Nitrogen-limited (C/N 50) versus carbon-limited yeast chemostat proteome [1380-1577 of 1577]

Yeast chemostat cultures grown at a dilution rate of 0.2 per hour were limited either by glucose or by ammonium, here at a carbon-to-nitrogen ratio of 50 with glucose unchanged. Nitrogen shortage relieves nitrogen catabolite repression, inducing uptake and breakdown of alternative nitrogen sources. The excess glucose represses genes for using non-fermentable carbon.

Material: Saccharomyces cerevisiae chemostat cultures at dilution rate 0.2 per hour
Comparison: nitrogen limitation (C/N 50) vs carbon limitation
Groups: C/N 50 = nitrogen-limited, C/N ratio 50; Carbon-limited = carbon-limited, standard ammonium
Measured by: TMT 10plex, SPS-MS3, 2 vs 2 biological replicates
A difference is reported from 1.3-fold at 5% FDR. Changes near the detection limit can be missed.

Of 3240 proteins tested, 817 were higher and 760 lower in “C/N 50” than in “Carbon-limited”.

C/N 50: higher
Transcription initiation factor IIE subunit alpha (TFA1) — 1.4-fold, 2/2 agree
Bile pigment transporter 1 (BPT1) — 1.4-fold, 2/2 agree
Epsin-2 (ENT2) — 1.4-fold, 2/2 agree
Enoyl-[acyl-carrier-protein] reductase, mitochondrial (ETR1) — 1.4-fold, 2/2 agree
Protein SOK1 (SOK1) — 1.4-fold, 2/2 agree
E3 ubiquitin-protein ligase complex SLX5-SLX8 subunit SLX5 (SLX5) — 1.4-fold, 2/2 agree
Serine hydroxymethyltransferase, mitochondrial (SHM1) — 1.4-fold, 2/2 agree
Cytochrome c peroxidase, mitochondrial (CCP1) — 1.4-fold, 2/2 agree
Tyrosine-protein phosphatase CDC14 (CDC14) — 1.4-fold, 2/2 agree
Pyridoxal phosphate homeostasis protein (YBL036C) — 1.4-fold, 2/2 agree
ATP-dependent (S)-NAD(P)H-hydrate dehydratase (NNR2) — 1.4-fold, 2/2 agree
Transcription factor SKN7 (SKN7) — 1.4-fold, 2/2 agree
Trafficking protein particle complex III-specific subunit 85 (TRS85) — 1.4-fold, 2/2 agree
CTP synthase 2 (URA8) — 1.4-fold, 2/2 agree
NEDD8-conjugating enzyme UBC12 (UBC12) — 1.4-fold, 2/2 agree
Glutamate--cysteine ligase (GSH1) — 1.4-fold, 2/2 agree
Fumarate reductase 1 (FRD1) — 1.4-fold, 2/2 agree
Glucose N-acetyltransferase 1 (GNT1) — 1.4-fold, 2/2 agree
Multisite-specific tRNA:(cytosine-C(5))-methyltransferase (NCL1) — 1.4-fold, 2/2 agree
Casein kinase II subunit beta' (CKB2) — 1.4-fold, 2/2 agree
Na(+)/H(+) antiporter (NHA1) — 1.4-fold, 2/2 agree
ATP phosphoribosyltransferase (HIS1) — 1.4-fold, 2/2 agree
Myosin-3 (MYO3) — 1.4-fold, 2/2 agree
Type 2A phosphatase activator TIP41 (TIP41) — 1.4-fold, 2/2 agree
Cell division control protein 13 (CDC13) — 1.4-fold, 2/2 agree
Serine/threonine protein kinase KIN1 (KIN1) — 1.4-fold, 2/2 agree
Centromere DNA-binding protein complex CBF3 subunit B (CEP3) — 1.4-fold, 2/2 agree
Succinate dehydrogenase assembly factor 1, mitochondrial (SDH6) — 1.4-fold, 2/2 agree
Phospholipid-transporting ATPase DNF1 (DNF1) — 1.4-fold, 2/2 agree
Holocytochrome-c synthase (CYC3) — 1.4-fold, 2/2 agree
Beta-glucan synthesis-associated protein SKN1 (SKN1) — 1.4-fold, 2/2 agree
Enhancer of translation termination 1 (ETT1) — 1.4-fold, 2/2 agree
Sodium/potassium exporting P-type ATPase 1 (ENA1) — 1.4-fold, 2/2 agree
IME2-dependent-signaling protein (IDS2) — 1.4-fold, 2/2 agree
Chromatin structure-remodeling complex subunit RSC7 (NPL6) — 1.4-fold, 2/2 agree
GTPase-activating protein BEM3 (BEM3) — 1.4-fold, 2/2 agree
Protein BIG1 (BIG1) — 1.4-fold, 2/2 agree
Sorting nexin-4 (SNX4) — 1.4-fold, 2/2 agree
Chitin biosynthesis protein CHS5 (CHS5) — 1.4-fold, 2/2 agree
GPI ethanolamine phosphate transferase 1 (MCD4) — 1.4-fold, 2/2 agree
ATP synthase subunit f, mitochondrial (ATP17) — 1.4-fold, 2/2 agree
Phosphatidic acid phosphohydrolase 1 (PAH1) — 1.4-fold, 2/2 agree
Pre-tRNA-processing protein PTA1 (PTA1) — 1.4-fold, 2/2 agree
Signal recognition particle subunit SRP54 (SRP54) — 1.4-fold, 2/2 agree
Conserved oligomeric Golgi complex subunit 8 (COG8) — 1.4-fold, 2/2 agree
Prohibitin-2 (PHB2) — 1.4-fold, 2/2 agree
Zinc finger protein FZF1 (FZF1) — 1.4-fold, 2/2 agree
26S proteasome regulatory subunit 6A (RPT5) — 1.4-fold, 2/2 agree
Inner kinetochore subunit OKP1 (OKP1) — 1.4-fold, 2/2 agree
Sedoheptulose 1,7-bisphosphatase (SHB17) — 1.4-fold, 2/2 agree
GPI transamidase component GPI17 (GPI17) — 1.4-fold, 2/2 agree
Probable oxidoreductase AIM17 (AIM17) — 1.4-fold, 2/2 agree
Late endosome and vacuole interface protein 11 (ENV11) — 1.4-fold, 2/2 agree
YAP1-binding protein 2 (YBP2) — 1.4-fold, 2/2 agree
Flavin carrier protein 2 (FLC2) — 1.4-fold, 2/2 agree
THO complex subunit MFT1 (MFT1) — 1.4-fold, 2/2 agree
Intrastrand cross-link recognition protein (IXR1) — 1.4-fold, 2/2 agree
Glutathione peroxidase-like peroxiredoxin 2 (GPX2) — 1.4-fold, 2/2 agree
Glucose-signaling factor 2 (GSF2) — 1.4-fold, 2/2 agree
Vacuolar cation-transporting ATPase YPK9 (YPK9) — 1.4-fold, 2/2 agree
Elongation factor 1 alpha-like protein (HBS1) — 1.4-fold, 2/2 agree
Isocitrate dehydrogenase [NAD] subunit 1, mitochondrial (IDH1) — 1.4-fold, 2/2 agree
Uncharacterized SVF1-like protein YLR225C (YLR225C) — 1.4-fold, 2/2 agree
26S proteasome regulatory subunit RPN2 (RPN2) — 1.4-fold, 2/2 agree
Folylpolyglutamate synthase (MET7) — 1.4-fold, 2/2 agree
Uncharacterized protein YOR097C (YOR097C) — 1.4-fold, 2/2 agree
Vacuolar protein sorting-associated protein 45 (VPS45) — 1.4-fold, 2/2 agree
Palmitoyltransferase AKR1 (AKR1) — 1.4-fold, 2/2 agree
Kelch repeat-containing protein 1 (KEL1) — 1.4-fold, 2/2 agree
Chromatin structure-remodeling complex protein RSC8 (RSC8) — 1.4-fold, 2/2 agree
Lysophospholipase 1 (PLB1) — 1.4-fold, 2/2 agree
PHO85 cyclin-8 (PCL8) — 1.4-fold, 2/2 agree
RNA-binding protein MRN1 (MRN1) — 1.4-fold, 2/2 agree
Ceramide synthase subunit LIP1 (LIP1) — 1.4-fold, 2/2 agree
Protein disulfide-isomerase EUG1 (EUG1) — 1.4-fold, 2/2 agree
GTP-binding protein GTR1 (GTR1) — 1.4-fold, 2/2 agree
Peptidyl-tRNA hydrolase 2 (PTH2) — 1.4-fold, 2/2 agree
Uncharacterized protein YLR177W (YLR177W) — 1.4-fold, 2/2 agree
Cell division control protein 12 (CDC12) — 1.4-fold, 2/2 agree
ADP-ribosylation factor GTPase-activating protein effector protein 2 (AGE2) — 1.4-fold, 2/2 agree
Thymidylate synthase (CDC21) — 1.4-fold, 2/2 agree
Non-SCF-type F-box protein ROY1 (ROY1) — 1.3-fold, 2/2 agree
cAMP-dependent protein kinase type 1 (TPK1) — 1.3-fold, 2/2 agree
Ribosomal lysine N-methyltransferase 1 (RKM1) — 1.3-fold, 2/2 agree
Phosphoribosylaminoimidazole carboxylase (ADE2) — 1.3-fold, 2/2 agree
Transposon Ty1-OL Gag-Pol polyprotein (TY1B-OL) — 1.3-fold, 2/2 agree
Protein FMP52, mitochondrial (FMP52) — 1.3-fold, 2/2 agree
tRNA (guanine(9)-N1)-methyltransferase (TRM10) — 1.3-fold, 2/2 agree
Endoplasmic reticulum junction formation protein lunapark (LNP1) — 1.3-fold, 2/2 agree
Phospholipid-transporting ATPase accessory subunit LEM3 (LEM3) — 1.3-fold, 2/2 agree
Hydroxymethylglutaryl-CoA synthase (ERG13) — 1.3-fold, 2/2 agree
Mannose-6-phosphate isomerase (PMI40) — 1.3-fold, 2/2 agree
Histidinol-phosphate aminotransferase (HIS5) — 1.3-fold, 2/2 agree
Ubiquitin carboxyl-terminal hydrolase 3 (UBP3) — 1.3-fold, 2/2 agree
Probable ATP-dependent kinase TDA10 (TDA10) — 1.3-fold, 2/2 agree
Uncharacterized membrane protein YGL140C (YGL140C) — 1.3-fold, 2/2 agree
L-threo-3-hydroxyaspartate ammonia-lyase (SRY1) — 1.3-fold, 2/2 agree
Beige protein homolog 1 (BPH1) — 1.3-fold, 2/2 agree
Regulator of V-ATPase in vacuolar membrane protein 2 (RAV2) — 1.3-fold, 2/2 agree
Probable electron transfer flavoprotein subunit beta (CIR1) — 1.3-fold, 2/2 agree
Nicotinate phosphoribosyltransferase (NPT1) — 1.3-fold, 2/2 agree
Alpha,alpha-trehalose-phosphate synthase [UDP-forming] 56 kDa subunit (TPS1) — 1.3-fold, 2/2 agree
Putative serine/threonine-protein kinase YPL150W (YPL150W) — 1.3-fold, 2/2 agree
Dihydrolipoyllysine-residue acetyltransferase component of pyruvate dehydrogenase complex, mitochondrial (LAT1) — 1.3-fold, 2/2 agree
Phosphorelay intermediate protein YPD1 (YPD1) — 1.3-fold, 2/2 agree
Glycine--tRNA ligase 2 (GRS2) — 1.3-fold, 2/2 agree
Dynein heavy chain, cytoplasmic (DYN1) — 1.3-fold, 2/2 agree
General transcriptional corepressor CYC8 (CYC8) — 1.3-fold, 2/2 agree
Protein SRL2 (SRL2) — 1.3-fold, 2/2 agree
Pre-mRNA-splicing factor SLT11 (ECM2) — 1.3-fold, 2/2 agree
Casein kinase II subunit beta (CKB1) — 1.3-fold, 2/2 agree
NADPH-dependent 1-acyldihydroxyacetone phosphate reductase (AYR1) — 1.3-fold, 2/2 agree
Glucan 1,3-beta-glucosidase 2 (EXG2) — 1.3-fold, 2/2 agree
ULP1-interacting protein 4 (UIP4) — 1.3-fold, 2/2 agree
ADP-ribosylation factor-binding protein GGA1 (GGA1) — 1.3-fold, 2/2 agree
Uncharacterized membrane protein YJR124C (YJR124C) — 1.3-fold, 2/2 agree
General transcription and DNA repair factor IIH subunit SSL1 (SSL1) — 1.3-fold, 2/2 agree
SCF E3 ubiquitin ligase complex F-box protein GRR1 (GRR1) — 1.3-fold, 2/2 agree
Nuclear protein STH1/NPS1 (STH1) — 1.3-fold, 2/2 agree
Uncharacterized oxidoreductase YJR096W (YJR096W) — 1.3-fold, 2/2 agree
Transmembrane 9 superfamily member 1 (EMP70) — 1.3-fold, 2/2 agree
2',3'-cyclic-nucleotide 3'-phosphodiesterase (CPD1) — 1.3-fold, 2/2 agree
Transposon Ty1-DR3 Gag-Pol polyprotein (TY1B-DR3) — 1.3-fold, 2/2 agree
Cysteine desulfurase, mitochondrial (NFS1) — 1.3-fold, 2/2 agree
DNA mismatch repair protein MSH6 (MSH6) — 1.3-fold, 2/2 agree
Intron-encoded DNA endonuclease aI4 (AI4) — 1.3-fold, 2/2 agree
Serine/threonine-protein kinase PRR1 (PRR1) — 1.3-fold, 2/2 agree

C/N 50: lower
Nucleoporin NUP188 (NUP188) — 1.3-fold, 2/2 agree
ATPase expression protein 3 (AEP3) — 1.3-fold, 2/2 agree
Deoxyribodipyrimidine photo-lyase, mitochondrial (PHR1) — 1.3-fold, 2/2 agree
Ribosomal RNA-processing protein 9 (RRP9) — 1.3-fold, 2/2 agree
Translation initiation factor eIF2B subunit delta (GCD2) — 1.3-fold, 2/2 agree
Mitochondrial glycine transporter (HEM25) — 1.3-fold, 2/2 agree
Pre-mRNA-splicing factor 6 (PRP6) — 1.3-fold, 2/2 agree
Lysophospholipid acyltransferase (ALE1) — 1.3-fold, 2/2 agree
Protein SSD1 (SSD1) — 1.3-fold, 2/2 agree
MIOREX complex component 9 (MRX9) — 1.3-fold, 2/2 agree
Inosine-5'-monophosphate dehydrogenase 3 (IMD3) — 1.3-fold, 2/2 agree
Protein disulfide-isomerase MPD1 (MPD1) — 1.3-fold, 2/2 agree
Suppressor of glycerol defect protein 1 (SGD1) — 1.3-fold, 2/2 agree
Non-histone protein 10 (NHP10) — 1.3-fold, 2/2 agree
Branchpoint-bridging protein (MSL5) — 1.3-fold, 2/2 agree
Small ribosomal subunit protein uS19m (RSM19) — 1.3-fold, 2/2 agree
Vacuolar morphogenesis protein 6 (VAM6) — 1.3-fold, 2/2 agree
Probable phospholipase YOR022C, mitochondrial (YOR022C) — 1.3-fold, 2/2 agree
ABC1 family protein MCP2 (MCP2) — 1.3-fold, 2/2 agree
Phosphatidylinositol transfer protein PDR16 (PDR16) — 1.3-fold, 2/2 agree
Ubiquitin carboxyl-terminal hydrolase 16 (UBP16) — 1.3-fold, 2/2 agree
UPF0592 protein YDL073W (YDL073W) — 1.3-fold, 2/2 agree
RNA exonuclease NGL2 (NGL2) — 1.3-fold, 2/2 agree
Importin subunit alpha (SRP1) — 1.3-fold, 2/2 agree
Protein NNF2 (NNF2) — 1.3-fold, 2/2 agree
Dol-P-Glc:Glc(2)Man(9)GlcNAc(2)-PP-Dol alpha-1,2-glucosyltransferase (DIE2) — 1.3-fold, 2/2 agree
Histone-lysine N-methyltransferase, H3 lysine-4 specific (SET1) — 1.3-fold, 2/2 agree
ARF guanine-nucleotide exchange factor 2 (GEA2) — 1.3-fold, 2/2 agree
CTD kinase subunit beta (CTK2) — 1.3-fold, 2/2 agree
ATP-dependent helicase HRQ1 (HRQ1) — 1.3-fold, 2/2 agree
Uncharacterized protein YIL067C (YIL067C) — 1.3-fold, 2/2 agree
DNA-directed RNA polymerase III subunit RPC1 (RPO31) — 1.3-fold, 2/2 agree
Uncharacterized protein YDR514C (YDR514C) — 1.3-fold, 2/2 agree
Cop9 signalosome complex subunit 12 (CSN12) — 1.3-fold, 2/2 agree
Translation initiation factor RLI1 (RLI1) — 1.3-fold, 2/2 agree
Protein AFG1 (AFG1) — 1.3-fold, 2/2 agree
Protein PUN1 (PUN1) — 1.3-fold, 2/2 agree
ER degradation-enhancing alpha-mannosidase-like protein 1 (MNL1) — 1.3-fold, 2/2 agree
Small ribosomal subunit protein uS2m (MRP4) — 1.3-fold, 2/2 agree
1,3-beta-glucan synthase component FKS1 (FKS1) — 1.3-fold, 2/2 agree
Transcription regulatory protein SNF2 (SNF2) — 1.3-fold, 2/2 agree
Chaotic nuclear migration protein 67 (CNM67) — 1.3-fold, 2/2 agree
Ribosome biogenesis protein TSR1 (TSR1) — 1.3-fold, 2/2 agree
Glycogen [starch] synthase isoform 2 (GSY2) — 1.3-fold, 2/2 agree
Polyphosphatidylinositol phosphatase INP52 (INP52) — 1.3-fold, 2/2 agree
GrpE protein homolog, mitochondrial (MGE1) — 1.3-fold, 2/2 agree
Synchronized import protein 1 (SYO1) — 1.3-fold, 2/2 agree
Exosome complex component RRP46 (RRP46) — 1.3-fold, 2/2 agree
Glycerophosphocholine acyltransferase 1 (GPC1) — 1.3-fold, 2/2 agree
Adenylosuccinate lyase (ADE13) — 1.3-fold, 2/2 agree
Ribosome assembly protein 4 (RSA4) — 1.3-fold, 2/2 agree
Mitofissin (ATG44) — 1.3-fold, 2/2 agree
Membrane-bound O-acyltransferase GUP1 (GUP1) — 1.3-fold, 2/2 agree
Spindle pole body assembly component MPS3 (MPS3) — 1.3-fold, 2/2 agree
Altered inheritance of mitochondria protein 9, mitochondrial (AIM9) — 1.3-fold, 2/2 agree
Decapping nuclease RAI1 (RAI1) — 1.3-fold, 2/2 agree
Uncharacterized membrane protein YPR071W (YPR071W) — 1.3-fold, 2/2 agree
Uncharacterized membrane protein YBR220C (YBR220C) — 1.3-fold, 2/2 agree
PAN2-PAN3 deadenylation complex subunit PAN3 (PAN3) — 1.3-fold, 2/2 agree
Cell division cycle protein CDT1 (TAH11) — 1.3-fold, 2/2 agree
Transaldolase (TAL1) — 1.3-fold, 2/2 agree
Actin-related protein 7 (ARP7) — 1.3-fold, 2/2 agree
PMA1 stabilization in the Golgi protein 1 (PSG1) — 1.3-fold, 2/2 agree
Nonsense-mediated mRNA decay protein 2 (NMD2) — 1.3-fold, 2/2 agree
Putative transcriptional regulatory protein YJL206C (YJL206C) — 1.3-fold, 2/2 agree
MAU2 chromatid cohesion factor homolog (SCC4) — 1.3-fold, 2/2 agree
Chromatin structure-remodeling complex subunit RSC1 (RSC1) — 1.3-fold, 2/2 agree
Topoisomerase 1-associated factor 1 (TOF1) — 1.3-fold, 2/2 agree
Origin recognition complex subunit 5 (ORC5) — 1.3-fold, 2/2 agree
Phenylalanine--tRNA ligase alpha subunit (FRS2) — 1.3-fold, 2/2 agree
ADP,ATP carrier protein 2 (PET9) — 1.3-fold, 2/2 agree